# P2RX4 (P2X purinoceptor 4) in Homo sapiens [Q99571]

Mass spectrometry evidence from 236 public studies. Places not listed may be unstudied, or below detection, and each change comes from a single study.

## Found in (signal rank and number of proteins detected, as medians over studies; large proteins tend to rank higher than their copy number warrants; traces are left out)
- microglia [no. 600 of 7200 (1 study)]
- iPSC-derived microglia [no. 520 of 4800 (4 studies, 400 to 3000)]
- iPSC-derived macrophages [no. 790 of 4500 (4 studies, 480 to 840)]
- macrophages [no. 820 of 3600 (2 studies, 550 to 1100)]
- bronchoalveolar lavage fluid [no. 930 of 4600 (1 study)]
- skin mast cells [no. 830 of 2900 (1 study)]
- iris [no. 840 of 2800 (1 study)]
- monocyte-derived macrophages [no. 1200 of 5700 (7 studies, 370 to 2400)]
- adipose tissue mast cells [no. 1000 of 3000 (1 study)]
- NCI-H660 cells [no. 2000 of 9500 (1 study)]
- Caco-2 cells [no. 1600 of 5200 (3 studies, 1600 to 4700)]
- blood outgrowth endothelial cells [no. 2100 of 8300 (1 study)]
- 3D bone model [no. 1300 of 3300 (1 study)]
- liver endothelial cells [no. 2100 of 8400 (1 study)]
- hepatic stellate cells [no. 1900 of 6400 (1 study)]
- urine [no. 970 of 1400 (2 studies, 600 to 1300)]
- UPMM3 cells [no. 1500 of 3200 (1 study)]
- induced hepatocytes [no. 2000 of 5900 (1 study)]
- lung endothelial cells [no. 2500 of 8500 (1 study)]
- THP-1 macrophages [no. 2100 of 5600 (4 studies, 1000 to 3700)]
- thoracic aorta [no. 2300 of 6800 (1 study)]
- monocytes [no. 1500 of 2800 (1 study)]
- MV4-11 cells [no. 2200 of 5600 (2 studies, 1800 to 2500)]
- intestinal organoid monolayers (Homo sapiens with microbial community) [no. 2400 of 6300 (1 study)]
- retinal pigment epithelium [no. 2500 of 7100 (1 study)]
- monocytes (Homo sapiens with Zika virus) [no. 1600 of 2800 (1 study)]
- skull [no. 1800 of 3300 (1 study)]
- liver sinusoidal endothelial cells [no. 2500 of 6800 (1 study)]
- valve interstitial cells [no. 2800 of 7600 (1 study)]
- cardiac endothelial cells [no. 2900 of 8400 (1 study)]
- sputum [no. 1600 of 2600 (1 study)]
- pancreatic duct-like organoids [no. 2100 of 4200 (1 study)]
- breast tumor [no. 2200 of 4600 (1 study)]
- kidney endothelial cells [no. 3100 of 8500 (1 study)]
- prostate [no. 1700 of 2500 (1 study)]
- UPMM2 cells [no. 1800 of 3000 (1 study)]
- iPSC-derived cardioids [no. 2300 of 4600 (1 study)]
- pleura [no. 2500 of 5500 (1 study)]
- carotid atherosclerotic plaque [no. 2300 of 4400 (1 study)]
- cardiac microtissues [no. 1800 of 2800 (1 study)]
- KMS-34 cells [no. 2400 of 4700 (1 study)]
- aortic valve [no. 2200 of 3800 (1 study)]
- MCF-7 cells [no. 3000 of 7000 (10 studies, middle half 2300 to 5100)]
- placental villi [no. 2000 of 3200 (1 study)]
- aortic endothelial cells [no. 2800 of 6100 (2 studies, 1900 to 3700)]
- placental villi (Homo sapiens with Zika virus) [no. 2000 of 3200 (1 study)]
- sperm [no. 3000 of 6800 (2 studies, 2600 to 3300)]
- GAMG cells [no. 2900 of 6600 (1 study)]
- endothelial colony forming cells [no. 3300 of 8300 (1 study)]
- liver [no. 2700 of 5600 (3 studies, 1900 to 4300)]
- dermal microvascular endothelial cells [no. 2900 of 6500 (1 study)]
- colorectal tumor [no. 3600 of 10000 (1 study)]
- blood neutrophils [no. 2500 of 4400 (4 studies, 1400 to 2800)]
- prostate cancer organoids [no. 3200 of 7100 (1 study)]
- OV231 cells [no. 3300 of 7200 (1 study)]
- OCI-AML2 cells [no. 2600 of 4400 (1 study)]
- Kasumi-1 cells [no. 2700 of 4500 (1 study)]
- pelvis [no. 2900 of 5400 (1 study)]
- choroid plexus organoids [no. 3200 of 6300 (1 study)]
- brain endothelial cells [no. 3800 of 8500 (1 study)]
- colon [no. 3100 of 5600 (2 studies, 2400 to 3800)]
- IMR-90 cells [no. 3600 of 7500 (1 study)]
- pancreatic tumor [no. 3800 of 8200 (2 studies, 3500 to 4100)]
- bile duct [no. 2900 of 4600 (1 study)]
- lentoid bodies [no. 4000 of 8700 (1 study)]
- intermediate monocytes [no. 2700 of 4100 (1 study)]
- leukemic stem/progenitor cells [no. 3800 of 7800 (1 study)]
- exocrine pancreas [no. 3300 of 5800 (2 studies, 1900 to 4700)]
- acute myeloid leukemia cells [no. 2800 of 4300 (1 study)]
- AML blasts [no. 3100 of 5000 (1 study)]
- LNCaP cells [no. 4200 of 8800 (1 study)]
- THP-1 macrophages (Homo sapiens with Vaccinia virus) [no. 3800 of 7200 (1 study)]
- T cells [no. 3300 of 5300 (2 studies, 3100 to 3400)]
- peripheral blood leukemia cells [no. 3400 of 5700 (2 studies, 3100 to 3600)]
- brain microvascular endothelial cells [no. 3300 of 5300 (3 studies, 3000 to 5200)]
- A549 cells [no. 3900 of 7500 (4 studies, 3600 to 5100)]
- PC-3 cells [no. 4300 of 9000 (1 study)]
- umbilical vein endothelial cells [no. 3400 of 5600 (2 studies, 2900 to 3900)]
- transplanted colon organoids [no. 3100 of 4700 (1 study)]
- U2OS cells [no. 3800 of 6700 (2 studies, 3500 to 4000)]
- NCI-H1568 cells [no. 3900 of 7200 (1 study)]
- SK-MEL-28 cells [no. 4800 of 11000 (1 study)]
- articular chondrocytes [no. 3900 of 7200 (1 study)]
- pancreatic islets [no. 3200 of 4700 (1 study)]
- exocrine pancreas parenchyma [no. 3600 of 5900 (1 study)]
- HUVEC [no. 4400 of 8900 (2 studies, 2500 to 6400)]
- dermal fibroblasts [no. 3700 of 6200 (4 studies, 1900 to 5700)]
- colon mucosa [no. 3300 of 4900 (1 study)]
- lung [no. 4400 of 8800 (3 studies, 2700 to 5000)]
- ovarian tumor [no. 4200 of 7700 (2 studies, 3700 to 4600)]
- LPS141 cells [no. 3900 of 6600 (1 study)]
- melanoma [no. 4100 of 7400 (2 studies, 3600 to 4700)]
- Huh7 cells (Homo sapiens with MERS coronavirus) [no. 4100 of 6900 (1 study)]
- A549 cells (Homo sapiens with Influenza A virus) [no. 4600 of 8600 (1 study)]
- Calu-3 cells [no. 4200 of 7400 (1 study)]
- synovial fibroblasts [no. 3800 of 6000 (1 study)]
- CaOV3 cells [no. 3500 of 5000 (1 study)]
- OPM-2 cells [no. 4500 of 8100 (1 study)]
- placenta barrier model [no. 4200 of 7000 (1 study)]
- colon organoids [no. 4300 of 7400 (1 study)]
- mammary xenograft tumor (Homo sapiens with Mus musculus) [no. 4500 of 8300 (1 study)]
- astrocytes (Homo sapiens with Human immunodeficiency virus 1 with Severe acute respiratory syndrome coronavirus 2) [no. 3700 of 5600 (1 study)]
- kidney [no. 4000 of 6400 (1 study)]
- vertebra [no. 3800 of 5700 (1 study)]
- patient-derived tumoroids [no. 4100 of 6600 (1 study)]
- Ewing sarcoma cells [no. 4300 of 7300 (1 study)]
- SW480 cells [no. 4300 of 7200 (4 studies, 3600 to 5200)]
- RC-K8 cells [no. 4500 of 7800 (1 study)]
- astrocytes (Homo sapiens with Severe acute respiratory syndrome coronavirus 2) [no. 3800 of 5600 (1 study)]
- kidney tubular epithelial cells [no. 4900 of 9200 (1 study)]
- astrocytes [no. 3800 of 5600 (1 study)]
- cultured adipocytes [no. 4000 of 6000 (1 study)]
- BT-20 cells [no. 4700 of 8100 (1 study)]
- HepG2 cells [no. 4300 of 6700 (5 studies, 2000 to 4700)]
- MEL202 R625G-DEG cells [no. 4600 of 7900 (1 study)]
- Caco-2 cells (Homo sapiens with Severe acute respiratory syndrome coronavirus 2) [no. 4200 of 6300 (2 studies, 3500 to 4900)]
- synovial membrane [no. 4400 of 7000 (1 study)]
- HFFF-TERT fibroblasts (Homo sapiens with Human betaherpesvirus 5) [no. 4200 of 6200 (1 study)]
- RCC4 cells [no. 4200 of 6300 (1 study)]
- iPSC-derived cardiomyocytes [no. 5600 of 11000 (1 study)]
- Huh7 cells [no. 4800 of 7600 (5 studies, 1700 to 6200)]
- SH-SY5Y cells [no. 5000 of 8400 (1 study)]
- colon goblet cells [no. 4500 of 6800 (1 study)]
- proximal tubular epithelial cells [no. 4400 of 6400 (1 study)]
- iPSC-derived retinal pigment epithelium [no. 4800 of 7600 (1 study)]
- Huh7 cells (Homo sapiens with Severe acute respiratory syndrome coronavirus 2) [no. 4900 of 7600 (1 study)]
- Calu-3 cells (Homo sapiens with Severe acute respiratory syndrome coronavirus 2) [no. 5000 of 7500 (2 studies, 4800 to 5200)]
- cholangiocytes [no. 5000 of 7500 (1 study)]
- liver metastasis [no. 4900 of 7000 (1 study)]
- cerebral organoids [no. 5100 of 7800 (1 study)]
- ARPE-19 cells [no. 5300 of 8300 (1 study)]
- SW620 cells [no. 5200 of 7900 (1 study)]
- mobilized peripheral blood CD34+ cells [no. 5400 of 8300 (1 study)]
- Jurkat cells [no. 5100 of 7500 (1 study)]
- fibroblasts [no. 5200 of 7600 (1 study)]
- HEK293 cells [no. 5500 of 8500 (2 studies, 5200 to 5900)]
- H441 cells [no. 5300 of 7700 (2 studies, 5200 to 5500)]
- head and neck squamous cell carcinoma tumor [no. 6000 of 9200 (1 study)]
- PSN1 cells [no. 5900 of 8900 (1 study)]

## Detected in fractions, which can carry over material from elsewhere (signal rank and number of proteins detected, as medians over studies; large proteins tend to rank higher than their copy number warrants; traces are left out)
- A549 cells, late endosomes (Homo sapiens with Influenza A virus) [no. 570 of 7200 (1 study)]
- metastatic melanoma tissue, extracellular vesicles [no. 1000 of 6000 (1 study)]
- ARPE-19 cells, late endosomes [no. 670 of 2400 (1 study)]
- Caco-2 cells, membranes [no. 720 of 2600 (1 study)]
- seminal plasma, extracellular vesicles [no. 670 of 2200 (1 study)]

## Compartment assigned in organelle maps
- lysosome [SGBS preadipocytes]

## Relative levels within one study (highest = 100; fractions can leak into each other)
- hCMEC/D3 cells plasma membrane 100, hCMEC/D3 cells crude membranes 74, HBMEC/ciB cells plasma membrane 47, HBMEC/ciB cells crude membranes 18
- LCC2 cells 100, HCC70 cells 64, MCF7 cells 63, HCC1569 cells 51, down to HCC1187 cells 28
- HCC1419 cells 100, T47D cells 73, MCF7 cells 56, HCC38 cells 47, down to SUM149PT cells 27
- SUM185PE cells 100, HCC1937 cells 68, MDA-MB-468 cells 60, MDA-MB-453 cells 57, down to BT-549 cells 31
- Kupffer cells 100, liver sinusoidal endothelial cells 30, hepatic stellate cells 28, hepatocytes 4
- SK-MEL-3 cells 100, G-361 cells 55, SH-4 cells 50, A375 cells 13, down to RPMI-7951 cells 7
- COG-LL-355h cells 100, TALL-104 cells 80, CCRF-HSB-2 cells 35, MHH-CALL-4 cells 34, down to Jurkat cells 9
- Caco-2 cells membranes 100
- stromal vascular fraction 100

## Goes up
- human 1BR3-hTERT immortalized fibroblasts; 6 Gy irradiation (48 h) vs untreated, in PBRM1 knockout cells: 1.9x (n=2)
- human 22Rv1 prostate cancer cells vs human RWPE-1 benign prostate epithelial cells; 22Rv1 prostate cancer cells vs benign RWPE-1 cells, both in MEM: quantified only in 22Rv1 (n=3)
- human A431 epidermoid carcinoma cells; gefitinib (48 h) vs untreated, both with control siRNA: 1.5x (n=3)
- human A549-ACE2 cells; DZNep vs vehicle, SARS-CoV-2 infected: quantified only in SARS-CoV-2 DZNep (n=4)
- extracellular vesicles isolated from human amniotic fluid; term vs second trimester gestation: 1.8x (n=6)
- cultured human brain endothelial cells; interferon gamma vs untreated: 2.5x (n=3)
- differentiated epithelial cells of human colon organoids grown in vitro vs stem cells of human colon organoids grown in vitro; differentiated cells vs stem cells: 2.1x (n=3)
- CT5-3hTERT cancer-associated fibroblast spheroids; everolimus vs DMSO: 1.5x (n=3)
- normal human dermal fibroblasts cultured in vitro; conversion into adipocyte-like cells vs non-converted fibroblasts: 8x (n=6)
- embryoid bodies differentiated from human hi12 iPSCs vs human hi12 induced pluripotent stem cells; embryoid bodies vs iPSCs: 2.1x (n=3)
- embryoid bodies differentiated from human HS980 embryonic stem cells vs human HS980 embryonic stem cells; embryoid body differentiation vs undifferentiated stem cells: 1.7x (n=3)
- human HCC827 lung adenocarcinoma cells; gefitinib-resistant HCC827/GR vs parental HCC827: 2.2x (n=3)
- human HEK293 cells; MFN2 knockout vs wild type: 1.8x (n=5)
- human HEK293 wild-type cells; hypoxia (1% O2, 1 week) vs normoxia (21% O2): 1.8x (n=3)
- CD34-positive hematopoietic stem cells from mobilized peripheral blood of healthy donors, expanded in vitro; 14 days on 3D PDMS scaffolds vs day 0: 2.4x (n=4)
- human HFF-1 foreskin fibroblasts; HCMV infection (48 h) vs mock, in wild-type cells: 1.7x (n=4)
- human HL-60 clone 15 cells; sodium butyrate (0.5 mM, 5 days) vs undifferentiated: 2.2x (n=4)
- human HMC3 microglial cells; Torin2 (24 h) vs DMSO: 2.2x (n=3)
- human HT29 colorectal cancer cells; PHD2 and GSTP1 double knockout vs control: 3.4x (n=3)
- human Huh7 hepatoma cells; MERS-CoV infection (24 h) vs mock: 1.4x (n=3)
- proliferative early-passage human IMR90 lung fibroblasts; serum starvation (0.01% FBS, 1 day) vs complete medium: 2x (n=3)
- induced hepatocytes differentiated from human iPSCs in culture vs human induced pluripotent stem cells; induced hepatocytes vs iPSCs, both control: quantified only in iHep control (n=5)
- H9 human embryonic stem cells differentiating into induced neurons by NGN2 induction; day 1 vs day 0 of neuronal differentiation: 1.9x (n=2)
- H9 human embryonic stem cells differentiating into induced neurons by NGN2 induction; day 2 vs day 0 of neuronal differentiation: 2.6x (n=2)
- H9 human embryonic stem cells differentiating into induced neurons by NGN2 induction; day 4 vs day 0 of neuronal differentiation: 3.4x (n=2)
- H9 human embryonic stem cells differentiating into induced neurons by NGN2 induction; day 6 vs day 0 of neuronal differentiation: 3.3x (n=2); this study has 3 more such comparisons
- human induced pluripotent stem cells differentiated into keratinocytes in culture; day 17 of differentiation vs day 0: 1.9x (n=5)
- human Ff-I01 iPSCs differentiated into hepatocyte-like cells in 2D culture; day 7 of differentiation vs day 0 iPSCs: 3.2x (n=3)
- human Ff-I01 iPSCs differentiated into hepatocyte-like cells in 2D culture; day 9 of differentiation vs day 0 iPSCs: 3x (n=3)
- human Ff-I01 iPSCs differentiated into hepatocyte-like cells in 2D culture; day 11 of differentiation vs day 0 iPSCs: 3.3x (n=3)
- human Ff-I01 iPSCs differentiated into hepatocyte-like cells in 2D culture; day 13 of differentiation vs day 0 iPSCs: 6.1x (n=3); this study has 2 more such comparisons
- lysosomes isolated by Lyso-IP from human K562 CRISPRi cells (total lysosomal extract); MYLIP knockdown vs non-targeting control: 1.7x (n=3)
- immune cell-depleted cell pellets (tumor, hepatocyte and stromal cells) from liver tissue of patients with hepatocellular carcinoma; hepatocellular carcinoma tumor vs adjacent non-tumorous liver: 1.7x (n=29)
- RIPA-soluble protein fraction of human liver tissue; severe alcohol-related hepatitis vs healthy liver: 5.5x (n=11)
- RIPA-soluble protein fraction of human liver tissue; severe alcohol-related hepatitis vs alcohol-related cirrhosis: 4.3x (n=12)
- human LNCaP prostate cancer cells vs human RWPE-1 benign prostate epithelial cells; LNCaP prostate cancer cells vs benign RWPE-1 cells, both in MEM: quantified only in LNCaP (n=3)
- monocyte-derived myeloid cells from healthy human blood donors vs monocytes from healthy human blood donors; M1 macrophages vs monocytes: 4.4x (n=3)
- monocyte-derived myeloid cells from healthy human blood donors vs monocytes from healthy human blood donors; M2 macrophages vs monocytes: 3.1x (n=3)
- human MCF7 breast cancer cells; long-term estrogen-deprived (LTED) cells in their own estrogen-free medium vs parental cells in normal medium: 2.3x (n=3)
- human MCF7 breast cancer cells; tamoxifen-resistant (TAMR) cells with 4-hydroxytamoxifen vs parental cells in normal medium: 1.7x (n=3)
- human MCF7 breast cancer cells; long-term estrogen deprivation vs parental regular medium: 2.3x (n=3)
- human MDA-MB-231 breast cancer cells; palbociclib (7 days) vs DMSO, in serum-containing medium: 3.6x (n=2)
- human MDA-MB-231 breast cancer cells; palbociclib (7 days) vs DMSO, serum-free medium for the last 24 h: 2.6x (n=3)
- human NCI-H1944 lung adenocarcinoma cells; IFN-γ (48 h) vs no IFN-γ, both with negative control siRNA: 1.7x (n=3)
- human OMM2.5 uveal melanoma cells expressing Cas9 with a doxycycline-inducible CDS2 sgRNA; doxycycline-induced CDS2 knockout vs DMSO vehicle: 1.8x (n=3)
- human PANC-1 pancreatic cancer cells; RMC-7977 (168 h) vs DMSO: 4.5x (n=3)
- human pancreatic ductal adenocarcinoma cells; sotorasib (3 days) vs DMSO: 1.9x (n=3)
- human pancreatic ductal adenocarcinoma cells; sotorasib plus JWJ-01-306 vs sotorasib alone (5 days): 1.5x (n=3)
- human PaTu-8902 pancreatic cancer cells; 5 uM brequinar (24 h) vs DMSO: 1.4x (n=3)
- human PaTu-8902 pancreatic cancer cells; 500 nM brequinar (7 days) vs DMSO: 2.6x (n=3)
- human PaTu-8902 pancreatic cancer cells; 5 uM brequinar (7 days) vs DMSO: 2.5x (n=3)
- human PaTu-8988T pancreatic cancer cells; 500 nM brequinar (24 h) vs DMSO: 1.4x (n=3)
- human PaTu-8988T pancreatic cancer cells; 5 uM brequinar (24 h) vs DMSO: 1.8x (n=3)
- human PC3 prostate cancer cells vs human RWPE-1 benign prostate epithelial cells; PC3 prostate cancer cells vs benign RWPE-1 cells, both in MEM: quantified only in PC3 (n=3)
- human PC3 cells; compound T (48 h) vs DMSO: 1.8x (n=3)
- human ReNcell neural stem cells differentiated into neurons; day 3 vs day 0 of neuronal induction, 2D culture: 2.1x (n=2)
- human ReNcell neural stem cells differentiated into neurons; day 8 vs day 0 of neuronal induction, 2D culture: 2.2x (n=2)
- human ReNcell neural stem cells differentiated into neurons; day 18 vs day 0 of neuronal induction, 2D culture: 2.6x (n=2)
- human ReNcell neural stem cells differentiated into neurons; day 8 vs day 0 of neuronal induction, 3D culture: 1.4x (n=2)
- human ReNcell neural stem cells differentiated into neurons; day 18 vs day 0 of neuronal induction, 3D culture: 1.5x (n=2)
- in vitro differentiated human SGBS adipocytes; 10 µM TBBPA vs DMSO (8 days): 2.4x (n=4)
- human SH-SY5Y neuroblastoma cells; differentiation for 10 days vs undifferentiated, wild type: 2x (n=3)
- human SK-MEL-2 melanoma cells; CDS2 knockout vs control sgRNA: 2.2x (n=4)
- human SU-DHL-6 diffuse large B cell lymphoma cells; DOT1L inhibitor plus EZH2 inhibitor vs DMSO: 1.7x (n=4)
- human SW1222 colorectal cancer cells; hypoxia vs normoxia, both at pH 7.4: 2.3x (n=3)
- human SW1222 colorectal cancer cells; hypoxia vs normoxia, both at pH 6.4: 4.1x (n=3)
- human SW1222 colorectal cancer cells; acidic pH 6.4 vs pH 7.4, both in hypoxia: 2.4x (n=3)
- PMA-differentiated human THP-1 macrophages vs human THP-1 cells; PMA-differentiated M0 macrophages vs undifferentiated THP-1 monocytes: 12x (n=3)
- human naive pluripotent stem cells differentiated in 2D culture toward trophectoderm; 2% DMSO vs N2B27 medium without DMSO: 3.6x
- human U251 glioblastoma cells under continuous temozolomide treatment; temozolomide for 3 days vs untreated: 1.7x (n=5)
- human U251 glioblastoma cells under continuous temozolomide treatment; temozolomide for 6 days vs untreated: 2.7x (n=5)
- human U251 glioblastoma cells under continuous temozolomide treatment; temozolomide for 10 days vs untreated: 2.2x (n=5)

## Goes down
- primary B cells isolated from human peripheral blood and cultured; EBV infection (2 days) vs uninfected: 1.5x (n=3)
- primary B cells isolated from human peripheral blood and cultured; EBV infection (4 days) vs uninfected: 1.7x (n=3)
- human Calu-3 cells; SARS-CoV-2 infection (24 h) vs mock: 1.3x (n=3)
- extracellular vesicles isolated from the interstitium of human colon tissue; colon tumour vs non-tumour mucosa: 2x (n=10)
- colon tissue from colorectal cancer patients; colorectal cancer tumor vs adjacent normal tissue: 1.6x (n=45)
- colorectal carcinoma tissue vs colorectal adenoma tissue; colorectal cancer vs adenoma: 1.5x (n=30)
- adipocytes differentiated in culture from stromal vascular fraction cells of human subcutaneous adipose tissue; rosiglitazone vs solvent control: 1.9x (n=7)
- microdissected parenchymal regions of pancreas from pancreatic ductal adenocarcinoma patients; neoplastic parenchyma vs histologically healthy acinar parenchyma: 2.2x (n=9)
- human HEK293 cells; MFN2-FLAG re-expression vs MFN2 knockout: 1.8x (n=5)
- lysosomes purified from human HEK293T cells; LYSET knockout vs wild type: 1.8x (n=3)
- human Huh7 cells; 10 µM DUBTAC A1 (48 h) vs DMSO: 1.7x (n=3)
- proliferative early-passage human IMR90 lung fibroblasts; Inflachromene (5 days) vs untreated: 1.9x (n=3)
- human induced pluripotent stem cells differentiated into keratinocytes in culture; passage 0 vs day 17 of differentiation: 1.9x (n=5)
- human JMSU1 bladder cancer cells; erdafitinib-resistant vs parental: 2.1x (n=3)
- lysosomes isolated by Lyso-IP from human K562 CRISPRi cells (total lysosomal extract); ATP6V1E1 knockdown vs non-targeting control: 2x (n=3)
- human K562 chronic myeloid leukemia cells and their imatinib-resistant derivative ImR; imatinib-resistant ImR vs parental K562, both drug-free: 1.4x (n=4)
- fresh-frozen tumour tissue from patients with liver or bile duct cancers; hepatocellular carcinoma vs intrahepatic cholangiocarcinoma on normal liver: 4.3x (n=6)
- early-stage non-small cell lung cancer tumours; squamous cell carcinoma vs adenocarcinoma: 1.4x (n=32)
- early-stage non-small cell lung cancer tumours; large cell neuroendocrine carcinoma vs adenocarcinoma: 1.4x (n=10)
- IL-2 expanded human MAIT cells isolated from blood and cultured; stimulation (anti-CD3/CD28, IL-12, IL-18, 18 h) vs IL-2 only: 1.6x (n=4)
- surface proteins of human monocyte-derived macrophages differentiated in culture from CD14+ blood monocytes; interleukin-4 (M2a polarisation) vs M-CSF-only control: 2.8x (n=2)
- in vitro polarized macrophages derived from blood monocytes of healthy donors; M1 polarization (LPS + IFN-gamma) vs M2 polarization (IL-4 + IL-13): 1.7x (n=3)
- human PSN1 pancreatic cancer cells; JNJ-64619178 plus indisulam (96 h) vs DMSO: 1.7x (n=8)
- human induced pluripotent stem cell-derived retinal pigment epithelium monolayers; 12 h after enzymatic dissociation vs undissociated monolayer: 1.4x (n=3)
- human induced pluripotent stem cell-derived retinal pigment epithelium monolayers; 48 h after enzymatic dissociation vs undissociated monolayer: 1.8x (n=3)
- PMA-differentiated human THP-1 macrophages; M2-like polarization (IL-4 + IL-13) vs M0 macrophages: 1.5x (n=3)
- human U-2 OS osteosarcoma cells; CPSF6 knockdown vs non-silencing control, both at 39 °C: 1.7x (n=4)
- human U-2 OS osteosarcoma cells; 32 °C vs 37 °C in non-silencing control cells: quantified only in control 37 °C (n=4)
- human UM-Chor1 chordoma cells expressing Cas9; TBXT-inhibiting DARPin D4 vs control DARPin E3_5, both with IGFBP3 knockout: 1.6x (n=3)
- tissue-engineered human veins; reconditioning with whole blood vs decellularized: 1.5x (n=15)

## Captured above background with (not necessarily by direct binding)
- lysosome immunoprecipitations from human 293T cells expressing tagged TMEM192; TMEM192-3xHA vs TMEM192-2xFLAG IP, in parental cells: quantified only in PAR HA LysoIP (n=4)
- lysosome immunoprecipitations from human 293T cells expressing tagged TMEM192; TMEM192-3xHA vs TMEM192-2xFLAG IP, in TECPR2 mutant cells: quantified only in MUT HA LysoIP (n=4)
- click chemistry streptavidin pull-downs (hydroxylamine eluted) from human HEK293T cells; alk-16 labelling vs DMSO, both hydroxylamine eluted: quantified only in alk-16 (n=3)
- anti-galectin-9 immunoprecipitates from human monocyte-derived dendritic cells vs anti-IgG isotype control immunoprecipitates from human monocyte-derived dendritic cells; galectin-9 IP vs isotype IgG IP: quantified only in Gal9 IP (n=3)
- primary high-grade serous ovarian cancer cells derived from patient ascites and cultured ex vivo; 3D spheres enriched for cancer stem cells vs adherent 2D culture: 3.6x (n=10)

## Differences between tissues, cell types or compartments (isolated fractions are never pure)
- Homo sapiens A549 cells; late vs early endosomes, infected without amphotericin B: 8.6x higher (n=3)
- Homo sapiens CD4+ T cells; membrane/organelle fraction vs cytosol, resting cells: 3.2x higher (n=3)
- Homo sapiens plasma membrane; HBMEC/ciB vs hCMEC/D3 plasma membrane: 2.2x lower (n=3)
- Homo sapiens; hepatic stellate cells vs hepatocytes: 8.4x higher (n=3)
- Homo sapiens; liver sinusoidal endothelial cells vs hepatocytes: 5.8x higher (n=3)